## Kunitz trypsin inhibitor 1 (KTI1), Arabidopsis thaliana

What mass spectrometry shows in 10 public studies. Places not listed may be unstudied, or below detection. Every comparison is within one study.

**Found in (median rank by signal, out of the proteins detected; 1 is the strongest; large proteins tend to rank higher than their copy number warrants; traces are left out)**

• root; rank 1500 of 5700 (6 studies, 1000 to 3100)
• seedling; rank 4300 of 6300 (3 studies, 2800 to 4300)

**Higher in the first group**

• nitrogen starvation vs control with nitrogen, in Arabidopsis thaliana Col-0 plants: 6.1-fold (n=4)
• nitrogen starvation vs control with nitrogen, in atg5 knockout, in Arabidopsis thaliana plants: 4.6-fold (n=4)
• nitrogen starvation vs control with nitrogen, in atg7 knockout, in Arabidopsis thaliana plants: 3.8-fold (n=4)
• nitrogen starvation vs control with nitrogen, in atg8 nine-gene mutant, in Arabidopsis thaliana plants: 3.8-fold (n=4)

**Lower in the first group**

• 150 mM NaCl (24 h) vs control medium, in roots of 21-day-old Arabidopsis thaliana Col-0 seedlings: 1.9-fold (n=3)
• proUBQ10::sfGFP-MfnG (OMY-producing) vs wild type, in roots of 14-day-old Arabidopsis thaliana seedlings grown on MS Gelzan plates: 3.2-fold (n=3)
• carbon starvation vs control with carbon, in atg5 knockout, in Arabidopsis thaliana plants: 1.9-fold (n=4)
• carbon starvation vs control with carbon, in atg7 knockout, in Arabidopsis thaliana plants: 1.9-fold (n=4)
• carbon starvation vs control with carbon, in atg8 nine-gene mutant, in Arabidopsis thaliana plants: 1.9-fold (n=4)